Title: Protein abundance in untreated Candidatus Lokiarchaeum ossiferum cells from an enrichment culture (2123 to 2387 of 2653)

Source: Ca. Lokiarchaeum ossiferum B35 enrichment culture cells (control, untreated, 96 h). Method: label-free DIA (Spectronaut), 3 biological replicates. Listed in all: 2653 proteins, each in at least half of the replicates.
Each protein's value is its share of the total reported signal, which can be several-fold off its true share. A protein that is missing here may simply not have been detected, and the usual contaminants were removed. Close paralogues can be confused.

  GNAMCCOK_01271, hypothetical protein	14 ppm, found in 2 of 3
  GNAMCCOK_02887, Glutamine--fructose-6-phosphate aminotransferase [isomerizing]	14 ppm
  GNAMCCOK_00453, 3D-(3,5/4)-trihydroxycyclohexane-1,2-dione hydrolase	14 ppm
  GNAMCCOK_01640, hypothetical protein	14 ppm
  GNAMCCOK_02439, Ion-translocating oxidoreductase complex subunit B	13 ppm, found in 2 of 3
  GNAMCCOK_04702, Thiamine-monophosphate kinase	13 ppm, found in 2 of 3
  GNAMCCOK_02023, hypothetical protein	13 ppm, found in 2 of 3
  GNAMCCOK_02262, Carbamoyl-phosphate synthase small chain	13 ppm
  GNAMCCOK_00383, Deoxyguanosinetriphosphate triphosphohydrolase-like protein	13 ppm
  GNAMCCOK_02225, hypothetical protein	13 ppm
  GNAMCCOK_03891, hypothetical protein	13 ppm
  GNAMCCOK_04992, hypothetical protein	13 ppm
  GNAMCCOK_03904, hypothetical protein	13 ppm, found in 2 of 3
  GNAMCCOK_00401, Choline trimethylamine-lyase	13 ppm
  GNAMCCOK_02930, hypothetical protein	13 ppm
  GNAMCCOK_02665, hypothetical protein	13 ppm, found in 2 of 3
  GNAMCCOK_02454, Choline trimethylamine-lyase	13 ppm, found in 2 of 3
  GNAMCCOK_00221, hypothetical protein	13 ppm, found in 2 of 3
  GNAMCCOK_03947, hypothetical protein	13 ppm
  GNAMCCOK_00230, hypothetical protein	13 ppm
  GNAMCCOK_03749, hypothetical protein	13 ppm, found in 2 of 3
  GNAMCCOK_00675, Glutamyl-tRNA(Gln) amidotransferase subunit D	13 ppm
  GNAMCCOK_01475, hypothetical protein	13 ppm
  GNAMCCOK_01243, hypothetical protein	13 ppm
  GNAMCCOK_01900, hypothetical protein	13 ppm, found in 2 of 3
  GNAMCCOK_03879, hypothetical protein	13 ppm, found in 2 of 3
  GNAMCCOK_01973, hypothetical protein	13 ppm
  GNAMCCOK_05157, hypothetical protein	13 ppm
  GNAMCCOK_01561, hypothetical protein	13 ppm
  GNAMCCOK_02016, Ribosomal RNA small subunit methyltransferase B	13 ppm, found in 2 of 3
  GNAMCCOK_04560, hypothetical protein	13 ppm
  GNAMCCOK_03755, hypothetical protein	13 ppm
  GNAMCCOK_01939, hypothetical protein	13 ppm
  GNAMCCOK_03813, hypothetical protein	13 ppm
  GNAMCCOK_01874, hypothetical protein	13 ppm
  GNAMCCOK_03460, NADH pyrophosphatase	13 ppm
  GNAMCCOK_00468, Adaptive-response sensory-kinase SasA	13 ppm
  GNAMCCOK_00725, hypothetical protein	13 ppm
  GNAMCCOK_02536, hypothetical protein	13 ppm, found in 2 of 3
  GNAMCCOK_04100, hypothetical protein	13 ppm
  GNAMCCOK_03695, hypothetical protein	13 ppm, found in 2 of 3
  GNAMCCOK_04561, ATP-dependent DNA helicase	12 ppm, found in 2 of 3
  GNAMCCOK_00042, hypothetical protein	12 ppm
  GNAMCCOK_01171, Phosphoglycolate phosphatase	12 ppm
  GNAMCCOK_03335, hypothetical protein	12 ppm, found in 2 of 3
  GNAMCCOK_00532, hypothetical protein	12 ppm
  GNAMCCOK_01212, putative ABC transporter ATP-binding protein	12 ppm
  GNAMCCOK_05135, hypothetical protein	12 ppm
  GNAMCCOK_04824, hypothetical protein	12 ppm
  GNAMCCOK_02940, hypothetical protein	12 ppm, found in 2 of 3
  GNAMCCOK_00412, hypothetical protein	12 ppm
  GNAMCCOK_03097, hypothetical protein	12 ppm
  GNAMCCOK_01358, hypothetical protein	12 ppm, found in 2 of 3
  GNAMCCOK_00540, hypothetical protein	12 ppm, found in 2 of 3
  GNAMCCOK_01310, hypothetical protein	12 ppm
  GNAMCCOK_03563, Sensor histidine kinase RcsC	12 ppm
  GNAMCCOK_03502, Adaptive-response sensory-kinase SasA	12 ppm
  GNAMCCOK_04610, 2-succinyl-6-hydroxy-2,4-cyclohexadiene-1-carboxylate synthase	12 ppm
  GNAMCCOK_00387, Thiamine thiazole synthase	12 ppm, found in 2 of 3
  GNAMCCOK_03055, hypothetical protein	12 ppm, found in 2 of 3
  GNAMCCOK_01739, hypothetical protein	12 ppm
  GNAMCCOK_01635, 4-hydroxy-tetrahydrodipicolinate synthase	12 ppm, found in 2 of 3
  GNAMCCOK_03301, hypothetical protein	12 ppm
  GNAMCCOK_00380, hypothetical protein	12 ppm
  GNAMCCOK_02129, 2-dehydro-3-deoxyphosphooctonate aldolase	12 ppm, found in 2 of 3
  GNAMCCOK_03939, hypothetical protein	12 ppm
  GNAMCCOK_02992, tRNA-5-methyluridine(54) 2-sulfurtransferase	12 ppm, found in 2 of 3
  GNAMCCOK_04219, hypothetical protein	12 ppm
  GNAMCCOK_01972, hypothetical protein	12 ppm
  GNAMCCOK_02725, hypothetical protein	12 ppm, found in 2 of 3
  GNAMCCOK_01847, hypothetical protein	12 ppm
  GNAMCCOK_02400, hypothetical protein	12 ppm
  GNAMCCOK_00409, hypothetical protein	12 ppm
  GNAMCCOK_00985, hypothetical protein	12 ppm, found in 2 of 3
  GNAMCCOK_01509, hypothetical protein	12 ppm
  GNAMCCOK_02861, hypothetical protein	12 ppm, found in 2 of 3
  GNAMCCOK_00191, H(2):CoB-CoM heterodisulfide,ferredoxin reductase subunit A	12 ppm
  GNAMCCOK_02654, hypothetical protein	12 ppm
  GNAMCCOK_04504, hypothetical protein	12 ppm, found in 2 of 3
  GNAMCCOK_04638, hypothetical protein	12 ppm, found in 2 of 3
  GNAMCCOK_02793, hypothetical protein	12 ppm, found in 2 of 3
  GNAMCCOK_01658, hypothetical protein	12 ppm
  GNAMCCOK_02366, hypothetical protein	12 ppm, found in 2 of 3
  GNAMCCOK_01666, hypothetical protein	12 ppm
  GNAMCCOK_00298, hypothetical protein	11 ppm
  GNAMCCOK_00416, hypothetical protein	11 ppm
  GNAMCCOK_03744, hypothetical protein	11 ppm
  GNAMCCOK_05103, hypothetical protein	11 ppm
  GNAMCCOK_04224, hypothetical protein	11 ppm, found in 2 of 3
  GNAMCCOK_01254, hypothetical protein	11 ppm, found in 2 of 3
  GNAMCCOK_02260, hypothetical protein	11 ppm
  GNAMCCOK_02239, hypothetical protein	11 ppm, found in 2 of 3
  GNAMCCOK_01908, hypothetical protein	11 ppm, found in 2 of 3
  GNAMCCOK_03439, hypothetical protein	11 ppm, found in 2 of 3
  GNAMCCOK_02110, hypothetical protein	11 ppm
  GNAMCCOK_00361, hypothetical protein	11 ppm, found in 2 of 3
  GNAMCCOK_00472, hypothetical protein	11 ppm, found in 2 of 3
  GNAMCCOK_02006, hypothetical protein	11 ppm, found in 2 of 3
  GNAMCCOK_00678, hypothetical protein	11 ppm
  GNAMCCOK_01458, GDP-mannose 4,6-dehydratase	11 ppm, found in 2 of 3
  GNAMCCOK_02993, hypothetical protein	11 ppm
  GNAMCCOK_00304, hypothetical protein	11 ppm, found in 2 of 3
  GNAMCCOK_03493, Modification methylase MjaV	11 ppm
  GNAMCCOK_04330, D-inositol-3-phosphate glycosyltransferase	11 ppm
  GNAMCCOK_04841, hypothetical protein	11 ppm, found in 2 of 3
  GNAMCCOK_02465, Chemotaxis protein methyltransferase	11 ppm, found in 2 of 3
  GNAMCCOK_02453, Choline trimethylamine-lyase activating enzyme	11 ppm
  GNAMCCOK_04542, hypothetical protein	11 ppm
  GNAMCCOK_04222, hypothetical protein	11 ppm, found in 2 of 3
  GNAMCCOK_03418, hypothetical protein	11 ppm
  GNAMCCOK_03954, 1,4-alpha-glucan branching enzyme	11 ppm
  GNAMCCOK_03421, Vitamin B12 import ATP-binding protein BtuD	11 ppm
  GNAMCCOK_02977, hypothetical protein	11 ppm
  GNAMCCOK_05076, Fused isobutyryl-CoA mutase	11 ppm, found in 2 of 3
  GNAMCCOK_04217, NAD(P)H-hydrate epimerase	11 ppm, found in 2 of 3
  GNAMCCOK_03887, hypothetical protein	11 ppm
  GNAMCCOK_00098, hypothetical protein	11 ppm, found in 2 of 3
  GNAMCCOK_00699, hypothetical protein	11 ppm
  GNAMCCOK_04308, hypothetical protein	11 ppm
  GNAMCCOK_03067, FKBP-type peptidyl-prolyl cis-trans isomerase	11 ppm
  GNAMCCOK_00396, hypothetical protein	11 ppm
  GNAMCCOK_01210, hypothetical protein	11 ppm, found in 2 of 3
  GNAMCCOK_00440, hypothetical protein	11 ppm
  GNAMCCOK_01198, hypothetical protein	11 ppm
  GNAMCCOK_03119, Imidazole glycerol phosphate synthase subunit HisF	11 ppm, found in 2 of 3
  GNAMCCOK_03189, hypothetical protein	11 ppm, found in 2 of 3
  GNAMCCOK_04250, GTP cyclohydrolase 1	11 ppm
  GNAMCCOK_04753, hypothetical protein	11 ppm, found in 2 of 3
  GNAMCCOK_00495, hypothetical protein	11 ppm
  GNAMCCOK_00794, hypothetical protein	11 ppm
  GNAMCCOK_03844, hypothetical protein	10 ppm
  GNAMCCOK_01297, hypothetical protein	10 ppm, found in 2 of 3
  GNAMCCOK_01329, hypothetical protein	10 ppm, found in 2 of 3
  GNAMCCOK_00696, Chromosome partition protein Smc	10 ppm, found in 2 of 3
  GNAMCCOK_02009, hypothetical protein	10 ppm, found in 2 of 3
  GNAMCCOK_03216, Ion-translocating oxidoreductase complex subunit B	10 ppm
  GNAMCCOK_03262, NADPH dehydrogenase	10 ppm, found in 2 of 3
  GNAMCCOK_01611, hypothetical protein	10 ppm
  GNAMCCOK_00550, hypothetical protein	10 ppm, found in 2 of 3
  GNAMCCOK_00987, Chemoreceptor glutamine deamidase CheD	10 ppm, found in 2 of 3
  GNAMCCOK_01684, hypothetical protein	10 ppm, found in 2 of 3
  GNAMCCOK_02085, hypothetical protein	10 ppm
  GNAMCCOK_02964, Thymidylate synthase	10 ppm
  GNAMCCOK_02311, hypothetical protein	10 ppm, found in 2 of 3
  GNAMCCOK_03265, hypothetical protein	10 ppm
  GNAMCCOK_00198, hypothetical protein	10 ppm
  GNAMCCOK_03325, hypothetical protein	10 ppm
  GNAMCCOK_02542, hypothetical protein	10 ppm
  GNAMCCOK_00398, hypothetical protein	10 ppm, found in 2 of 3
  GNAMCCOK_02884, hypothetical protein	10 ppm
  GNAMCCOK_03949, hypothetical protein	10 ppm
  GNAMCCOK_00456, hypothetical protein	10 ppm
  GNAMCCOK_05080, hypothetical protein	10 ppm
  GNAMCCOK_02926, hypothetical protein	10 ppm
  GNAMCCOK_03617, tRNA (guanine(26)-N(2))-dimethyltransferase	10 ppm, found in 2 of 3
  GNAMCCOK_02561, hypothetical protein	10 ppm
  GNAMCCOK_02675, hypothetical protein	10 ppm, found in 2 of 3
  GNAMCCOK_03148, hypothetical protein	10 ppm, found in 2 of 3
  GNAMCCOK_03660, hypothetical protein	10 ppm
  GNAMCCOK_01174, hypothetical protein	9.9 ppm
  GNAMCCOK_04360, hypothetical protein	9.9 ppm, found in 2 of 3
  GNAMCCOK_01382, Mannosyl-3-phosphoglycerate phosphatase	9.9 ppm, found in 2 of 3
  GNAMCCOK_05095, ATP-dependent RecD-like DNA helicase	9.9 ppm, found in 2 of 3
  GNAMCCOK_01383, hypothetical protein	9.9 ppm, found in 2 of 3
  GNAMCCOK_04957, Photosystem I assembly protein Ycf3	9.9 ppm, found in 2 of 3
  GNAMCCOK_00891, 2-succinyl-6-hydroxy-2,4-cyclohexadiene-1-carboxylate synthase	9.8 ppm
  GNAMCCOK_01257, GTP 3',8-cyclase	9.8 ppm, found in 2 of 3
  GNAMCCOK_03509, hypothetical protein	9.7 ppm
  GNAMCCOK_01140, hypothetical protein	9.6 ppm, found in 2 of 3
  GNAMCCOK_01387, hypothetical protein	9.6 ppm
  GNAMCCOK_03021, hypothetical protein	9.5 ppm
  GNAMCCOK_00641, hypothetical protein	9.5 ppm, found in 2 of 3
  GNAMCCOK_02416, hypothetical protein	9.5 ppm
  GNAMCCOK_03364, hypothetical protein	9.5 ppm
  GNAMCCOK_02178, hypothetical protein	9.5 ppm, found in 2 of 3
  GNAMCCOK_05024	9.4 ppm, found in 2 of 3
  GNAMCCOK_00776, Uronate isomerase	9.4 ppm, found in 2 of 3
  GNAMCCOK_00566, putative ABC transporter ATP-binding protein	9.4 ppm
  GNAMCCOK_04380, hypothetical protein	9.4 ppm, found in 2 of 3
  GNAMCCOK_01899, hypothetical protein	9.4 ppm
  GNAMCCOK_02608, hypothetical protein	9.4 ppm, found in 2 of 3
  GNAMCCOK_02617, Crotonobetainyl-CoA reductase	9.3 ppm, found in 2 of 3
  GNAMCCOK_00024, hypothetical protein	9.3 ppm, found in 2 of 3
  GNAMCCOK_04201, hypothetical protein	9.3 ppm
  GNAMCCOK_01038, hypothetical protein	9.3 ppm
  GNAMCCOK_02549, hypothetical protein	9.3 ppm, found in 2 of 3
  GNAMCCOK_04184	9.3 ppm
  GNAMCCOK_02282, Energy-coupling factor transporter transmembrane protein EcfT	9.3 ppm, found in 2 of 3
  GNAMCCOK_02559, hypothetical protein	9.2 ppm
  GNAMCCOK_04230, hypothetical protein	9.2 ppm, found in 2 of 3
  GNAMCCOK_04486, hypothetical protein	9.2 ppm, found in 2 of 3
  GNAMCCOK_04472, hypothetical protein	9.2 ppm, found in 2 of 3
  GNAMCCOK_00321, hypothetical protein	9.1 ppm, found in 2 of 3
  GNAMCCOK_00953, ATP-dependent RecD-like DNA helicase	9.1 ppm, found in 2 of 3
  GNAMCCOK_00868, Protein-glutamate methylesterase/protein-glutamine glutaminase	9.1 ppm, found in 2 of 3
  GNAMCCOK_04180, hypothetical protein	9.1 ppm
  GNAMCCOK_00714, hypothetical protein	9.1 ppm
  GNAMCCOK_01712, hypothetical protein	9 ppm, found in 2 of 3
  GNAMCCOK_01506, hypothetical protein	9 ppm
  GNAMCCOK_04012, hypothetical protein	9 ppm
  GNAMCCOK_01582, hypothetical protein	8.9 ppm
  GNAMCCOK_02689, tRNA-5-methyluridine(54) 2-sulfurtransferase	8.9 ppm
  GNAMCCOK_02604, hypothetical protein	8.9 ppm
  GNAMCCOK_05102, hypothetical protein	8.9 ppm, found in 2 of 3
  GNAMCCOK_02472, hypothetical protein	8.9 ppm, found in 2 of 3
  GNAMCCOK_00772, hypothetical protein	8.9 ppm
  GNAMCCOK_02616, putative HTH-type transcriptional regulator	8.9 ppm
  GNAMCCOK_03090, 7,8-dihydropterin-6-methyl-4-(beta-D-ribofuranosyl)-aminobenzene-5'-phosphate synthase	8.9 ppm
  GNAMCCOK_02130, Serine hydroxymethyltransferase	8.9 ppm
  GNAMCCOK_01432, L-threonine 3-dehydrogenase	8.8 ppm
  GNAMCCOK_04124, hypothetical protein	8.8 ppm
  GNAMCCOK_03299, hypothetical protein	8.8 ppm
  GNAMCCOK_01300, hypothetical protein	8.8 ppm
  GNAMCCOK_01880, hypothetical protein	8.8 ppm
  GNAMCCOK_04370, hypothetical protein	8.8 ppm, found in 2 of 3
  GNAMCCOK_02359, hypothetical protein	8.8 ppm
  GNAMCCOK_00611, hypothetical protein	8.7 ppm
  GNAMCCOK_04919, hypothetical protein	8.7 ppm, found in 2 of 3
  GNAMCCOK_03247, Inositol 2-dehydrogenase/D-chiro-inositol 3-dehydrogenase	8.7 ppm, found in 2 of 3
  GNAMCCOK_00086, Acetate--CoA ligase	8.7 ppm, found in 2 of 3
  GNAMCCOK_03137, Deglycase PfpI	8.7 ppm
  GNAMCCOK_03054, Ribokinase	8.7 ppm
  GNAMCCOK_01067, hypothetical protein	8.7 ppm
  GNAMCCOK_01439, hypothetical protein	8.6 ppm
  GNAMCCOK_04776, hypothetical protein	8.6 ppm, found in 2 of 3
  GNAMCCOK_04379, hypothetical protein	8.6 ppm
  GNAMCCOK_00161, hypothetical protein	8.6 ppm, found in 2 of 3
  GNAMCCOK_03611, hypothetical protein	8.6 ppm, found in 2 of 3
  GNAMCCOK_03430, hypothetical protein	8.6 ppm, found in 2 of 3
  GNAMCCOK_02408, hypothetical protein	8.5 ppm, found in 2 of 3
  GNAMCCOK_04689, hypothetical protein	8.5 ppm
  GNAMCCOK_02004, hypothetical protein	8.5 ppm
  GNAMCCOK_04147, hypothetical protein	8.5 ppm
  GNAMCCOK_05099, hypothetical protein	8.5 ppm, found in 2 of 3
  GNAMCCOK_01417, Putative L(+)-tartrate dehydratase subunit beta	8.4 ppm
  GNAMCCOK_01931, hypothetical protein	8.4 ppm, found in 2 of 3
  GNAMCCOK_04736, hypothetical protein	8.4 ppm, found in 2 of 3
  GNAMCCOK_00316, hypothetical protein	8.4 ppm, found in 2 of 3
  GNAMCCOK_04374, hypothetical protein	8.4 ppm, found in 2 of 3
  GNAMCCOK_02259, Enterobactin exporter EntS	8.3 ppm
  GNAMCCOK_01444, hypothetical protein	8.3 ppm
  GNAMCCOK_03504, hypothetical protein	8.3 ppm
  GNAMCCOK_03107, hypothetical protein	8.3 ppm
  GNAMCCOK_02028, hypothetical protein	8.3 ppm
  GNAMCCOK_00276, hypothetical protein	8.3 ppm
  GNAMCCOK_03028, hypothetical protein	8.2 ppm, found in 2 of 3
  GNAMCCOK_00473, hypothetical protein	8.2 ppm, found in 2 of 3
  GNAMCCOK_04515, hypothetical protein	8.2 ppm
  GNAMCCOK_01024, Multidrug resistance protein MdtG	8.2 ppm, found in 2 of 3
  GNAMCCOK_02102, hypothetical protein	8.2 ppm, found in 2 of 3
  GNAMCCOK_00645, hypothetical protein	8.2 ppm
  GNAMCCOK_01437, hypothetical protein	8.2 ppm, found in 2 of 3
  GNAMCCOK_04182, hypothetical protein	8.2 ppm
  GNAMCCOK_03715, hypothetical protein	8.1 ppm
  GNAMCCOK_04417, DNA polymerase IV	8 ppm, found in 2 of 3
  GNAMCCOK_01568, hypothetical protein	8 ppm, found in 2 of 3
  GNAMCCOK_01179, hypothetical protein	8 ppm
  GNAMCCOK_04783, hypothetical protein	8 ppm
  GNAMCCOK_03832, Ribonuclease Z	8 ppm
  GNAMCCOK_00635, hypothetical protein	8 ppm
  GNAMCCOK_04955, hypothetical protein	8 ppm
  GNAMCCOK_03144, hypothetical protein	7.9 ppm
  GNAMCCOK_04942, hypothetical protein	7.9 ppm
  GNAMCCOK_00837, tRNA-dihydrouridine synthase B	7.9 ppm, found in 2 of 3
  GNAMCCOK_03089, hypothetical protein	7.9 ppm, found in 2 of 3